Title: Ppm1b (Protein phosphatase 1B), Rattus norvegicus

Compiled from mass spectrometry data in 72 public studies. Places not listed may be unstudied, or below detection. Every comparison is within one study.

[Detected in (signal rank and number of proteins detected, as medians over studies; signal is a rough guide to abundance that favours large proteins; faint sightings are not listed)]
* spermatocytes | no. 300 of 4300 (1 study)
* spermatids | no. 310 of 4200 (1 study)
* cerebellum molecular layer | no. 860 of 5100 (1 study)
* Sertoli cells | no. 880 of 4400 (1 study)
* cerebellar white matter | no. 1000 of 4900 (1 study)
* cultured neuronal cells | no. 1200 of 6300 (1 study)
* urine | no. 700 of 1900 (1 study)
* muscle | no. 630 of 1400 (1 study)
* oligodendrocyte precursor cells | no. 1000 of 3400 (1 study)
* heart | no. 1200 of 4400 (7 studies, 1100 to 1900)
* nucleus accumbens | no. 1400 of 5900 (2 studies, 1000 to 1800)
* INS-1 cells | no. 1300 of 5000 (1 study)
* right ventricle | no. 1400 of 5300 (1 study)
* PC12 cells | no. 1200 of 3600 (3 studies, 750 to 1800)
* INS-1E cells | no. 1600 of 6300 (2 studies, 1100 to 2100)
* right atrium | no. 1500 of 5700 (1 study)
* testis | no. 1100 of 3000 (4 studies, 740 to 1500)
* cardiomyocytes | no. 1200 of 3500 (4 studies, 950 to 1600)
* left atrium | no. 1500 of 5600 (1 study)
* neurointermediate lobe of pituitary | no. 1800 of 7400 (2 studies, 1600 to 1900)
* left ventricle | no. 1600 of 5400 (1 study)
* thymus | no. 1500 of 3800 (1 study)
* liver | no. 1400 of 3300 (10 studies, middle half 1200 to 1500)
* kidney | no. 1600 of 4000 (6 studies, 1100 to 2200)
* spleen | no. 1300 of 2600 (1 study)
* INS-1 832/13 cells | no. 1600 of 3200 (1 study)
* heart ventricle | no. 1300 of 2100 (1 study)
* heart left ventricle | no. 1600 of 3300 (4 studies, 1200 to 1900)
* trigeminal ganglion | no. 2000 of 4800 (1 study)
* primary hepatocytes | no. 1300 of 2200 (1 study)
* atrial cardiomyocytes | no. 2000 of 4400 (1 study)
* skeletal muscle | no. 1600 of 2600 (2 studies, 1100 to 2100)
* submandibular gland | no. 2100 of 4700 (1 study)
* brain | no. 1800 of 3000 (6 studies, 1400 to 2900)
* hippocampus | no. 2300 of 4800 (7 studies, 1200 to 2900)
* medial prefrontal cortex | no. 2200 of 4500 (1 study)
* primitive heart tube | no. 2800 of 7100 (1 study)
* ovary | no. 1600 of 2300 (1 study)
* lung | no. 2400 of 5100 (3 studies, 1600 to 3200)
* heart primordium | no. 3000 of 7200 (1 study)
* cardiac fibroblasts | no. 1900 of 2800 (1 study)
* frontal cortex | no. 2700 of 5800 (2 studies, 2000 to 3400)
* cortical neurons | no. 2400 of 4700 (1 study)
* NR8383 cells | no. 2800 of 6000 (1 study)
* spinal cord | no. 2700 of 5500 (4 studies, 1200 to 4100)
* lateral septum | no. 2300 of 3800 (1 study)
* R28 cells | no. 2700 of 4200 (1 study)
* astrocytes | no. 2500 of 3700 (1 study)
* kidney tubules | no. 3400 of 5900 (1 study)
* bone marrow mesenchymal stromal cells | no. 4200 of 7300 (1 study)
* glomerulus | no. 4000 of 6200 (1 study)

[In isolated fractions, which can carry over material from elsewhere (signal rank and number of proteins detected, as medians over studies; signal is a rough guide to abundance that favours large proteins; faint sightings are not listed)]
* INS-1E cells, cytoplasm | no. 1100 of 6800 (1 study)

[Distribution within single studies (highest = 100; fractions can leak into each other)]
* testis 100, skeletal muscle 63, liver 62, heart 51, down to lung 33
* testis 100, kidney 51, skeletal muscle 43, lung 36
* fractions of INS-1E cells: cytoplasm 100, whole 36, nucleus 2, membranes 1

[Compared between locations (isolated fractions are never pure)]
* cardiac fibroblasts vs cardiomyocytes — Rattus norvegicus — 2.2× lower (n=3)
* defect callus with scaffold vs contralateral bone, diabetic rats, 21 days — femoral bone tissue of rats — 1.3× lower (n=4)
* cytoplasm vs total lysate — Rattus norvegicus INS-1E cells — 2.2× higher (n=3)
* membrane fraction vs total lysate — Rattus norvegicus INS-1E cells — 34× lower (n=3)
* nucleus vs total lysate — Rattus norvegicus INS-1E cells — 21× lower (n=3)
* skeletal muscle vs liver, both fresh frozen — Rattus norvegicus — 2.3× higher (n=4)
* testis vs liver, both fresh frozen — Rattus norvegicus — 2.4× higher (n=4)
* testis vs kidney — Rattus norvegicus — 2× higher (n=4)